== GLYMA_19G258500 – Cytochrome b5 heme-binding domain-containing protein in Glycine max ==

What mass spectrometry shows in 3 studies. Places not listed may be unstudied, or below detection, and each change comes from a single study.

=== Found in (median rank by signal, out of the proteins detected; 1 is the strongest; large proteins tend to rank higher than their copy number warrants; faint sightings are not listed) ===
* root — rank 1100 of 5500 (1 study)
* alternative protein food — rank 2000 of 4300 (1 study)
* leaf — rank 2700 of 7200 (1 study)